## PA14_60770 (Putative outer membrane protein) in Pseudomonas aeruginosa

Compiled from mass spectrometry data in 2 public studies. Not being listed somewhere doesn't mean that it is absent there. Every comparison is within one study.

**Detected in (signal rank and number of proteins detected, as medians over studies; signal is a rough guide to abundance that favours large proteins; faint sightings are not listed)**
* cultured cells; rank 2600 of 4400 (1 study)

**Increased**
* Pseudomonas aeruginosa PA14 liquid cultures; 6 h vs 1 h of growth: 1.5× (n=4)

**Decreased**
* Pseudomonas aeruginosa UCBPP-PA14 cells in MOPS minimal medium; nutrient-replete growth vs 48 h nitrogen starvation: 2.1× (n=4)